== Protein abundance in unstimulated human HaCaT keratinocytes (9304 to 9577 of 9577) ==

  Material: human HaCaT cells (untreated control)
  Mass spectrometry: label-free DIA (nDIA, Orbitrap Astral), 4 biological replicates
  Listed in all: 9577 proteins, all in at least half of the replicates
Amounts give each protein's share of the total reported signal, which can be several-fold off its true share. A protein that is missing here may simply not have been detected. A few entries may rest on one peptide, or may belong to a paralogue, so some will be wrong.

9304. PLEKHA8 Pleckstrin homology domain-containing family A member 8 | 0.87 ppm
9305. VCPKMT Protein N-lysine methyltransferase METTL21D | 0.87 ppm
9306. DCBLD1 Discoidin, CUB and LCCL domain-containing protein 1 | 0.87 ppm
9307. ZC3H6 Zinc finger CCCH domain-containing protein 6 | 0.87 ppm
9308. BMF Bcl-2-modifying factor | 0.87 ppm
9309. SCARA3 Scavenger receptor class A member 3 | 0.87 ppm
9310. ZNF689 Zinc finger protein 689 | 0.87 ppm, seen in 3 of 4
9311. ATP2A3 Sarcoplasmic/endoplasmic reticulum calcium ATPase 3 | 0.87 ppm
9312. ZNF335 Zinc finger protein 335 | 0.86 ppm
9313. MSH5 MutS protein homolog 5 | 0.86 ppm, seen in 3 of 4
9314. FOSB Protein FosB | 0.86 ppm
9315. SLC25A39 Mitochondrial glutathione transporter SLC25A39 | 0.86 ppm
9316. GDPD2 Glycerophosphoinositol inositolphosphodiesterase GDPD2 | 0.86 ppm
9317. HES2 Transcription factor HES-2 | 0.86 ppm
9318. PPP1R15B Protein phosphatase 1 regulatory subunit 15B | 0.85 ppm
9319. NFATC1 Nuclear factor of activated T-cells, cytoplasmic 1 | 0.85 ppm, seen in 3 of 4
9320. CCDC61 Centrosomal protein CCDC61 | 0.85 ppm
9321. HACD1 Very-long-chain (3R)-3-hydroxyacyl-CoA dehydratase 1 | 0.85 ppm, seen in 3 of 4
9322. CRACDL CRACD-like protein | 0.84 ppm
9323. RBM48 RNA-binding protein 48 | 0.83 ppm
9324. FGGY FGGY carbohydrate kinase domain-containing protein | 0.83 ppm
9325. NATD1 Protein NATD1 | 0.83 ppm
9326. CTF1 Cardiotrophin-1 | 0.82 ppm
9327. PTOV1 Prostate tumor-overexpressed gene 1 protein | 0.82 ppm
9328. ZNF808 Zinc finger protein 808 | 0.82 ppm
9329. B3GNT9 UDP-GlcNAc:betaGal beta-1,3-N-acetylglucosaminyltransferase 9 | 0.82 ppm
9330. KLF12 Krueppel-like factor 12 | 0.82 ppm
9331. ZNF337 Zinc finger protein 337 | 0.82 ppm, seen in 3 of 4
9332. ANKRD39 Ankyrin repeat domain-containing protein 39 | 0.82 ppm
9333. MLLT10 Protein AF-10 | 0.81 ppm
9334. C1orf210 Type III endosome membrane protein TEMP | 0.81 ppm, seen in 2 of 4
9335. ZNF213 Zinc finger protein 213 | 0.8 ppm
9336. CEMIP Cell migration-inducing and hyaluronan-binding protein | 0.8 ppm, seen in 3 of 4
9337. ZNF12 Zinc finger protein 12 | 0.8 ppm
9338. SCNN1A Epithelial sodium channel subunit alpha | 0.79 ppm, seen in 3 of 4
9339. ZNF561 Zinc finger protein 561 | 0.79 ppm, seen in 3 of 4
9340. ZNF286A Zinc finger protein 286A | 0.79 ppm, seen in 3 of 4
9341. PMS2CL Protein PMS2CL | 0.79 ppm
9342. ATXN7L2 Ataxin-7-like protein 2 | 0.79 ppm
9343. CEP95 Centrosomal protein of 95 kDa | 0.79 ppm
9344. ZNF268 Zinc finger protein 268 | 0.79 ppm
9345. ATG4D Cysteine protease ATG4D | 0.79 ppm
9346. F2RL1 Proteinase-activated receptor 2 | 0.78 ppm
9347. ZNF669 Zinc finger protein 669 | 0.78 ppm, seen in 3 of 4
9348. SFI1 Protein SFI1 homolog | 0.78 ppm
9349. HERC6 Probable E3 ubiquitin-protein ligase HERC6 | 0.78 ppm
9350. SUSD6 Sushi domain-containing protein 6 | 0.78 ppm
9351. ZCCHC2 Zinc finger CCHC domain-containing protein 2 | 0.78 ppm
9352. TFDP2 Transcription factor Dp-2 | 0.78 ppm
9353. NID2 Nidogen-2 | 0.78 ppm
9354. TRPM5 Transient receptor potential cation channel subfamily M member 5 | 0.78 ppm
9355. TBC1D14 TBC1 domain family member 14 | 0.78 ppm
9356. HELQ Helicase POLQ-like | 0.78 ppm
9357. RNF115 E3 ubiquitin-protein ligase RNF115 | 0.77 ppm
9358. GPANK1 G patch domain and ankyrin repeat-containing protein 1 | 0.77 ppm
9359. MOSPD1 Motile sperm domain-containing protein 1 | 0.77 ppm
9360. B3GNT5 Lactosylceramide 1,3-N-acetyl-beta-D-glucosaminyltransferase | 0.77 ppm, seen in 2 of 4
9361. SPIRE2 Protein spire homolog 2 | 0.76 ppm
9362. ID4 DNA-binding protein inhibitor ID-4 | 0.75 ppm
9363. NABP1 SOSS complex subunit B2 | 0.74 ppm
9364. JOSD1 Josephin-1 | 0.74 ppm, seen in 3 of 4
9365. IRF7 Interferon regulatory factor 7 | 0.74 ppm
9366. DHX58 ATP-dependent RNA helicase DHX58 | 0.74 ppm
9367. PER1 Period circadian protein homolog 1 | 0.74 ppm, seen in 3 of 4
9368. PNRC1 Proline-rich nuclear receptor coactivator 1 | 0.74 ppm
9369. BFAR Bifunctional apoptosis regulator | 0.73 ppm
9370. CHRM3 Muscarinic acetylcholine receptor M3 | 0.73 ppm
9371. CCDC88B Coiled-coil domain-containing protein 88B | 0.73 ppm
9372. IMMP1L Mitochondrial inner membrane protease subunit 1 | 0.73 ppm
9373. TRAIP E3 ubiquitin-protein ligase TRAIP | 0.73 ppm, seen in 3 of 4
9374. PER2 Period circadian protein homolog 2 | 0.73 ppm
9375. REV1 DNA repair protein REV1 | 0.72 ppm, seen in 3 of 4
9376. RASSF10 Ras association domain-containing protein 10 | 0.72 ppm, seen in 3 of 4
9377. ZNF445 Zinc finger protein 445 | 0.72 ppm
9378. BHLHE41 Class E basic helix-loop-helix protein 41 | 0.72 ppm
9379. RPS6KA6 Ribosomal protein S6 kinase alpha-6 | 0.72 ppm, seen in 3 of 4
9380. HSD3B7 3 beta-hydroxysteroid dehydrogenase type 7 | 0.71 ppm
9381. ANKRD13B Ankyrin repeat domain-containing protein 13B | 0.71 ppm
9382. BDP1 Transcription factor TFIIIB component B'' homolog | 0.71 ppm, seen in 3 of 4
9383. N4BP3 NEDD4-binding protein 3 | 0.71 ppm
9384. ZNF724 Zinc finger protein 724 | 0.71 ppm, seen in 3 of 4
9385. CACNA1E Voltage-dependent R-type calcium channel subunit alpha-1E | 0.71 ppm, seen in 3 of 4
9386. PDE7A High affinity 3',5'-cyclic-AMP phosphodiesterase 7A | 0.7 ppm, seen in 2 of 4
9387. ZNF446 Zinc finger protein 446 | 0.7 ppm
9388. ZNF814 Zinc finger protein 814 | 0.7 ppm
9389. PCDHGB4 Protocadherin gamma-B4 | 0.69 ppm, seen in 3 of 4
9390. DAZAP2 DAZ-associated protein 2 | 0.69 ppm
9391. PPM1D Protein phosphatase 1D | 0.69 ppm
9392. TET3 Methylcytosine dioxygenase TET3 | 0.69 ppm, seen in 3 of 4
9393. NPDC1 Neural proliferation differentiation and control protein 1 | 0.69 ppm
9394. ZNF552 Zinc finger protein 552 | 0.69 ppm
9395. SLC12A8 Solute carrier family 12 member 8 | 0.69 ppm
9396. CIMAP1B Ciliary microtubule associated protein 1B | 0.68 ppm
9397. MSANTD3 Myb/SANT-like DNA-binding domain-containing protein 3 | 0.68 ppm
9398. ZNF639 Zinc finger protein 639 | 0.68 ppm
9399. SCNN1G Epithelial sodium channel subunit gamma | 0.68 ppm, seen in 2 of 4
9400. INVS Inversin | 0.68 ppm
9401. TMEM175 Endosomal/lysosomal proton channel TMEM175 | 0.68 ppm
9402. TRAF1 TNF receptor-associated factor 1 | 0.68 ppm, seen in 3 of 4
9403. TRIM23 E3 ubiquitin-protein ligase TRIM23 | 0.68 ppm
9404. ZNF597 Zinc finger protein 597 | 0.68 ppm
9405. ZNF57 Zinc finger protein 57 | 0.68 ppm, seen in 2 of 4
9406. CCDC85A Coiled-coil domain-containing protein 85A | 0.67 ppm
9407. ATP10D Phospholipid-transporting ATPase VD | 0.67 ppm
9408. TAT Tyrosine aminotransferase | 0.67 ppm
9409. TMEM242 Transmembrane protein 242 | 0.67 ppm
9410. KCTD2 BTB/POZ domain-containing protein KCTD2 | 0.67 ppm
9411. OSER1 Oxidative stress-responsive serine-rich protein 1 | 0.67 ppm
9412. WDR90 WD repeat-containing protein 90 | 0.67 ppm
9413. RIBC1 RIB43A-like with coiled-coils protein 1 | 0.66 ppm
9414. BRF2 Transcription factor IIIB 50 kDa subunit | 0.66 ppm
9415. OPN3 Opsin-3 | 0.65 ppm, seen in 3 of 4
9416. MYZAP Myocardial zonula adherens protein | 0.65 ppm
9417. RNF111 E3 ubiquitin-protein ligase Arkadia | 0.65 ppm
9418. SIAH2 E3 ubiquitin-protein ligase SIAH2 | 0.65 ppm
9419. TTLL5 Tubulin polyglutamylase TTLL5 | 0.65 ppm
9420. FAM221A Protein FAM221A | 0.64 ppm, seen in 2 of 4
9421. SETD5 Histone-lysine N-methyltransferase SETD5 | 0.64 ppm
9422. PWP2 Periodic tryptophan protein 2 homolog | 0.64 ppm
9423. ANKRD9 Ankyrin repeat domain-containing protein 9 | 0.64 ppm
9424. UBXN2A UBX domain-containing protein 2A | 0.64 ppm
9425. TRAM2 Translocating chain-associated membrane protein 2 | 0.64 ppm
9426. ZSCAN31 Zinc finger and SCAN domain-containing protein 31 | 0.64 ppm
9427. E2F2 Transcription factor E2F2 | 0.64 ppm
9428. MDFIC MyoD family inhibitor domain-containing protein | 0.64 ppm
9429. SLCO2A1 Solute carrier organic anion transporter family member 2A1 | 0.64 ppm
9430. LSM11 U7 snRNA-associated Sm-like protein LSm11 | 0.64 ppm
9431. KRTDAP Keratinocyte differentiation-associated protein | 0.63 ppm, seen in 2 of 4
9432. CRY1 Cryptochrome-1 | 0.63 ppm, seen in 3 of 4
9433. UHMK1 Serine/threonine-protein kinase Kist | 0.63 ppm, seen in 3 of 4
9434. RNF19B E3 ubiquitin-protein ligase RNF19B | 0.61 ppm
9435. SMIM15 Small integral membrane protein 15 | 0.61 ppm
9436. ETAA1 Ewing's tumor-associated antigen 1 | 0.61 ppm
9437. MDGA1 MAM domain-containing glycosylphosphatidylinositol anchor protein 1 | 0.61 ppm
9438. ZNF888 Zinc finger protein 888 | 0.61 ppm
9439. ADAT2 tRNA-specific adenosine deaminase 2 | 0.6 ppm
9440. ZNF503 Zinc finger protein 503 | 0.6 ppm
9441. DENND1B DENN domain-containing protein 1B | 0.59 ppm
9442. MORC4 MORC family CW-type zinc finger protein 4 | 0.59 ppm
9443. MPND MPN domain-containing protein | 0.59 ppm
9444. SS18L1 Calcium-responsive transactivator | 0.58 ppm
9445. IL13RA1 Interleukin-13 receptor subunit alpha-1 | 0.58 ppm
9446. DBP D site-binding protein | 0.58 ppm
9447. RALGPS1 Ras-specific guanine nucleotide-releasing factor RalGPS1 | 0.58 ppm
9448. ZSWIM3 Zinc finger SWIM domain-containing protein 3 | 0.57 ppm, seen in 3 of 4
9449. SGMS2 Phosphatidylcholine:ceramide cholinephosphotransferase 2 | 0.56 ppm, seen in 2 of 4
9450. BICRAL BRD4-interacting chromatin-remodeling complex-associated protein-like | 0.56 ppm
9451. ADH7 All-trans-retinol dehydrogenase [NAD(+)] ADH7 | 0.56 ppm, seen in 3 of 4
9452. ZNF227 Zinc finger protein 227 | 0.56 ppm, seen in 3 of 4
9453. CDC6 Cell division control protein 6 homolog | 0.55 ppm, seen in 2 of 4
9454. ABCA5 Cholesterol transporter ABCA5 | 0.55 ppm, seen in 3 of 4
9455. BBOX1 Gamma-butyrobetaine dioxygenase | 0.55 ppm
9456. FEM1A Protein fem-1 homolog A | 0.55 ppm
9457. ORAI3 Protein orai-3 | 0.55 ppm, seen in 3 of 4
9458. ERICH5 Glutamate-rich protein 5 | 0.55 ppm
9459. HARBI1 Putative nuclease HARBI1 | 0.55 ppm, seen in 3 of 4
9460. CEP164 Centrosomal protein of 164 kDa | 0.54 ppm
9461. GGT6 Glutathione hydrolase 6 | 0.54 ppm
9462. CAMK2N1 Calcium/calmodulin-dependent protein kinase II inhibitor 1 | 0.54 ppm
9463. MAST3 Microtubule-associated serine/threonine-protein kinase 3 | 0.54 ppm
9464. KMT5A N-lysine methyltransferase KMT5A | 0.53 ppm
9465. FOXF2 Forkhead box protein F2 | 0.53 ppm, seen in 3 of 4
9466. B3GALT4 Beta-1,3-galactosyltransferase 4 | 0.52 ppm
9467. LYSMD4 LysM and putative peptidoglycan-binding domain-containing protein 4 | 0.52 ppm
9468. DLX1 Homeobox protein DLX-1 | 0.51 ppm
9469. CCDC175 Coiled-coil domain-containing protein 175 | 0.51 ppm
9470. CPEB4 Cytoplasmic polyadenylation element-binding protein 4 | 0.51 ppm
9471. SLC39A9 Zinc transporter ZIP9 | 0.5 ppm
9472. PCED1B PC-esterase domain-containing protein 1B | 0.5 ppm
9473. ANKH Mineralization regulator ANKH | 0.5 ppm
9474. REEP1 Receptor expression-enhancing protein 1 | 0.5 ppm
9475. GJC1 Gap junction gamma-1 protein | 0.49 ppm
9476. MEIS2 Homeobox protein Meis2 | 0.49 ppm
9477. FAM219A Protein FAM219A | 0.49 ppm
9478. ST6GALNAC1 Alpha-N-acetylgalactosaminide alpha-2,6-sialyltransferase 1 | 0.47 ppm
9479. RBM18 Probable RNA-binding protein 18 | 0.47 ppm
9480. HYAL1 Hyaluronidase-1 | 0.46 ppm, seen in 2 of 4
9481. LTB4R Leukotriene B4 receptor 1 | 0.46 ppm, seen in 3 of 4
9482. CREG2 Protein CREG2 | 0.46 ppm
9483. RYK Tyrosine-protein kinase RYK | 0.45 ppm
9484. UNC13A Protein unc-13 homolog A | 0.45 ppm
9485. TRIM7 E3 ubiquitin-protein ligase TRIM7 | 0.45 ppm
9486. ABTB2 Ankyrin repeat and BTB/POZ domain-containing protein 2 | 0.45 ppm
9487. TMC7 Transmembrane channel-like protein 7 | 0.44 ppm
9488. ZNF341 Zinc finger protein 341 | 0.44 ppm, seen in 3 of 4
9489. SLC43A2 Large neutral amino acids transporter small subunit 4 | 0.44 ppm
9490. TRAF3 TNF receptor-associated factor 3 | 0.43 ppm
9491. MLLT3 Protein AF-9 | 0.43 ppm
9492. ZNF354B Zinc finger protein 354B | 0.43 ppm, seen in 3 of 4
9493. ZNF367 Zinc finger protein 367 | 0.41 ppm, seen in 3 of 4
9494. PDZK1 Na(+)/H(+) exchange regulatory cofactor NHE-RF3 | 0.41 ppm
9495. ZNF205 Transcriptional repressor RHIT | 0.41 ppm
9496. KIZ Centrosomal protein kizuna | 0.41 ppm
9497. SOX5 Transcription factor SOX-5 | 0.41 ppm, seen in 2 of 4
9498. DNAJC6 Auxilin | 0.4 ppm, seen in 3 of 4
9499. CLEC11A C-type lectin domain family 11 member A | 0.4 ppm, seen in 2 of 4
9500. SNRPG Small nuclear ribonucleoprotein G | 0.4 ppm
9501. FRS3 Fibroblast growth factor receptor substrate 3 | 0.39 ppm
9502. RMND5B E3 ubiquitin-protein transferase RMND5B | 0.39 ppm
9503. POU2F3 POU domain, class 2, transcription factor 3 | 0.39 ppm, seen in 3 of 4
9504. RAB3IL1 Guanine nucleotide exchange factor for Rab-3A | 0.39 ppm, seen in 3 of 4
9505. LRRK2 Leucine-rich repeat serine/threonine-protein kinase 2 | 0.39 ppm, seen in 2 of 4
9506. HIPK4 Homeodomain-interacting protein kinase 4 | 0.38 ppm, seen in 3 of 4
9507. TBX3 T-box transcription factor TBX3 | 0.38 ppm
9508. ADM Pro-adrenomedullin | 0.38 ppm, seen in 3 of 4
9509. ZNF250 Zinc finger protein 250 | 0.38 ppm
9510. STRCP1 Putative stereocilin-like protein | 0.38 ppm, seen in 3 of 4
9511. FXYD5 FXYD domain-containing ion transport regulator 5 | 0.38 ppm, seen in 3 of 4
9512. TULP4 Tubby-related protein 4 | 0.38 ppm, seen in 3 of 4
9513. BNIPL Bcl-2/adenovirus E1B 19 kDa-interacting protein 2-like protein | 0.37 ppm
9514. ZNF174 Zinc finger protein 174 | 0.37 ppm
9515. IFT43 Intraflagellar transport protein 43 homolog | 0.37 ppm, seen in 3 of 4
9516. NOXA1 NADPH oxidase activator 1 | 0.37 ppm
9517. STK32C Serine/threonine-protein kinase 32C | 0.36 ppm, seen in 3 of 4
9518. WNT7A Protein Wnt-7a | 0.36 ppm, seen in 2 of 4
9519. CPEB3 Cytoplasmic polyadenylation element-binding protein 3 | 0.34 ppm
9520. ADGRF4 Adhesion G protein-coupled receptor F4 | 0.33 ppm
9521. RCHY1 RING finger and CHY zinc finger domain-containing protein 1 | 0.32 ppm, seen in 3 of 4
9522. FAM117A Protein FAM117A | 0.32 ppm
9523. ZNF816 Zinc finger protein 816 | 0.31 ppm, seen in 3 of 4
9524. USP35 Ubiquitin carboxyl-terminal hydrolase 35 | 0.31 ppm
9525. CALHM2 Calcium homeostasis modulator protein 2 | 0.3 ppm
9526. KIAA0232 Uncharacterized protein KIAA0232 | 0.3 ppm
9527. EEF2KMT Protein-lysine N-methyltransferase EEF2KMT | 0.3 ppm, seen in 3 of 4
9528. ZXDB Zinc finger X-linked protein ZXDB | 0.29 ppm
9529. E2F7 Transcription factor E2F7 | 0.29 ppm, seen in 3 of 4
9530. FAM50B Protein FAM50B | 0.27 ppm
9531. RYR3 Ryanodine receptor 3 | 0.27 ppm, seen in 2 of 4
9532. C1orf74 UPF0739 protein C1orf74 | 0.27 ppm, seen in 3 of 4
9533. TTC6 Tetratricopeptide repeat protein 6 | 0.27 ppm, seen in 3 of 4
9534. HCAR3 Hydroxycarboxylic acid receptor 3 | 0.26 ppm, seen in 3 of 4
9535. REPS2 RalBP1-associated Eps domain-containing protein 2 | 0.26 ppm, seen in 3 of 4
9536. SHROOM1 Protein Shroom1 | 0.26 ppm
9537. SDHAF1 Succinate dehydrogenase assembly factor 1, mitochondrial | 0.26 ppm
9538. PRIMPOL DNA-directed primase/polymerase protein | 0.26 ppm
9539. VWA2 von Willebrand factor A domain-containing protein 2 | 0.26 ppm
9540. ANKRD13C Ankyrin repeat domain-containing protein 13C | 0.25 ppm
9541. MID2 Probable E3 ubiquitin-protein ligase MID2 | 0.25 ppm
9542. TGM5 Protein-glutamine gamma-glutamyltransferase 5 | 0.24 ppm
9543. TSPYL4 Testis-specific Y-encoded-like protein 4 | 0.24 ppm
9544. FBF1 Fas-binding factor 1 | 0.23 ppm
9545. ACOT2 Acyl-coenzyme A thioesterase 2, mitochondrial | 0.23 ppm
9546. SPEG Striated muscle preferentially expressed protein kinase | 0.22 ppm
9547. GLI4 Zinc finger protein GLI4 | 0.22 ppm
9548. ZDBF2 DBF4-type zinc finger-containing protein 2 | 0.21 ppm, seen in 3 of 4
9549. SPSB3 SPRY domain-containing SOCS box protein 3 | 0.21 ppm
9550. KCNK5 Potassium channel subfamily K member 5 | 0.2 ppm
9551. CDC14B Dual specificity protein phosphatase CDC14B | 0.2 ppm
9552. GARRE1 Granule associated Rac and RHOG effector protein 1 | 0.19 ppm, seen in 2 of 4
9553. ZNF616 Zinc finger protein 616 | 0.19 ppm
9554. LRIG3 Leucine-rich repeats and immunoglobulin-like domains protein 3 | 0.19 ppm, seen in 2 of 4
9555. CCDC77 Coiled-coil domain-containing protein 77 | 0.18 ppm, seen in 3 of 4
9556. PINK1 Serine/threonine-protein kinase PINK1, mitochondrial | 0.18 ppm, seen in 3 of 4
9557. REXO5 RNA exonuclease 5 | 0.17 ppm
9558. KRBA1 Protein KRBA1 | 0.16 ppm
9559. HMGN3 High mobility group nucleosome-binding domain-containing protein 3 | 0.16 ppm
9560. FMO4 Dimethylaniline monooxygenase [N-oxide-forming] 4 | 0.16 ppm
9561. PPARGC1B Peroxisome proliferator-activated receptor gamma coactivator 1-beta | 0.15 ppm
9562. USP53 Ubiquitin carboxyl-terminal hydrolase 53 | 0.15 ppm, seen in 2 of 4
9563. CCND2 G1/S-specific cyclin-D2 | 0.14 ppm, seen in 3 of 4
9564. ATP2C2 Calcium-transporting ATPase type 2C member 2 | 0.14 ppm, seen in 2 of 4
9565. PDP2 [Pyruvate dehydrogenase [acetyl-transferring]]-phosphatase 2, mitochondrial | 0.14 ppm, seen in 3 of 4
9566. TCEAL8 Transcription elongation factor A protein-like 8 | 0.13 ppm
9567. TMEM250 Transmembrane protein 250 | 0.13 ppm, seen in 3 of 4
9568. CITED2 Cbp/p300-interacting transactivator 2 | 0.12 ppm, seen in 3 of 4
9569. PHTF2 Protein PHTF2 | 0.11 ppm, seen in 3 of 4
9570. SLC25A33 Solute carrier family 25 member 33 | 0.1 ppm, seen in 3 of 4
9571. TMEM39B Transmembrane protein 39B | 0.098 ppm, seen in 2 of 4
9572. PAQR3 Progestin and adipoQ receptor family member 3 | 0.069 ppm, seen in 2 of 4
9573. DNAH17 Dynein axonemal heavy chain 17 | 0.055 ppm, seen in 3 of 4
9574. YPEL3 Protein yippee-like 3 | 0.044 ppm, seen in 3 of 4
9575. SPRING1 SREBP regulating gene protein | 0.036 ppm, seen in 3 of 4
9576. ZNF771 Zinc finger protein 771 | 0.028 ppm, seen in 2 of 4
9577. GPR15LG Protein GPR15LG | 0.02 ppm, seen in 3 of 4